ADP-ribose-binding macro domain pull-downs from Arabidopsis leaves expressing the Pseudomonas effector AvrRpm1: functional Af1521 versus G42E mutant

AvrRpm1 is a type III effector that Pseudomonas syringae injects into plant cells, where it acts as an ADP-ribosyltransferase on host proteins to weaken immunity. Arabidopsis thaliana plants carrying a dexamethasone-inducible AvrRpm1-HA transgene were sprayed with dexamethasone, and leaf extracts were desalted to remove free nucleotides. The extracts were then incubated with an engineered Af1521 macro domain, which binds ADP-ribose on proteins, or with its G42E mutant, which cannot bind ADP-ribose and so reports proteins that stick to the bait and resin regardless of modification.

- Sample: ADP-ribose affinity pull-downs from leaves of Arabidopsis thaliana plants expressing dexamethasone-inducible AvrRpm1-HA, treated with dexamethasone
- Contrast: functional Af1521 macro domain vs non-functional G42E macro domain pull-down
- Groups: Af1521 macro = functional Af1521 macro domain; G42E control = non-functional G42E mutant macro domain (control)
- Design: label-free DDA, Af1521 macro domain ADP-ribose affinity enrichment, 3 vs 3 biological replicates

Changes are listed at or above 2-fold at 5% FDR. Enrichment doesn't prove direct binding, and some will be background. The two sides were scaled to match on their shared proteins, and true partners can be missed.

Of 185 proteins tested, 10 were enriched.

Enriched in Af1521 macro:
RPM1-interacting protein 4 (RIN4) [Q8GYN5]: 12x, 3/3 agree.

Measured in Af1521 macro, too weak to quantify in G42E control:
NSP (nuclear shuttle protein)-interacting GTPase (AT4G13350): 3/3 replicates; Phospholipase D gamma 3 (PLDGAMMA3) [Q9T052]: 3/3 replicates; Vesicle-associated protein 4-1 (PVA41) [Q1ECE0]: 3/3 replicates; PP2A regulatory subunit TAP46 (TAP46) [Q8LDQ4]: 3/3 replicates; Vesicle-associated protein 4-2 (PVA42) [Q8VYN2]: 3/3 replicates; Remorin family protein (At2g02170) [AT2G02170]: 3/3 replicates; Proline-rich receptor-like protein kinase PERK1 (PERK1) [Q9LV48]: 3/3 replicates; Tubulin beta-4 chain (TUBB4) [P24636]: 3/3 replicates; RPM1-interacting protein 4 (RIN4) family protein (At3g07195) [AT3G07195]: 3/3 replicates.

RIN4, the established AvrRpm1 substrate, is strongly favoured by the functional macro domain but is also detected at low levels in the mutant pull-downs. Several other enriched proteins are membrane-associated, including phospholipase D gamma 3, the receptor-like kinase PERK1 and the VAP-family proteins PVA41 and PVA42. Enrichment here indicates candidates for ADP-ribosylation or for co-purification with modified proteins, not proof that each protein carries the modification.